== myosin light chain 3 (NP_001265702.1), Sus scrofa ==

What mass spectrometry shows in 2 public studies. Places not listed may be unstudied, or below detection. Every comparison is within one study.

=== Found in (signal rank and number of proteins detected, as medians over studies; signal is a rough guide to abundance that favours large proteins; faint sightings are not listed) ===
• heart; rank 5 of 1300 (2 studies, 4 to 6)
• skeletal muscle; rank 64 of 1800 (2 studies, 58 to 71)
• skeletal muscle (thigh); rank 69 of 1700 (1 study)
• biceps femoris muscle; rank 64 of 910 (1 study)
• triceps brachii muscle; rank 71 of 950 (1 study)
• skeletal muscle (upper arm); rank 97 of 1600 (1 study)